# ZMO1320 (Fmu (Sun) domain protein) in Zymomonas mobilis

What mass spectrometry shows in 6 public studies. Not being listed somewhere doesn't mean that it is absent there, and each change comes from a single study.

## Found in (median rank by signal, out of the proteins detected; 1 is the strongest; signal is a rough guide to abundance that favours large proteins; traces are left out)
cultured cells: #750 of 1500 (6 studies, 590 to 1000)

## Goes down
cellobiose-adapted growth vs glucose growth — extracellular fraction (culture supernatant) of Zymomonas mobilis ZM4 expressing Caulobacter crescentus glycosyl hydrolase GH3 — 1.5-fold (n=3)
aerobic vs anaerobic growth, rich medium, stationary phase — Zymomonas mobilis ZM4 cells grown in rich medium with glucose — 1.5-fold (n=3)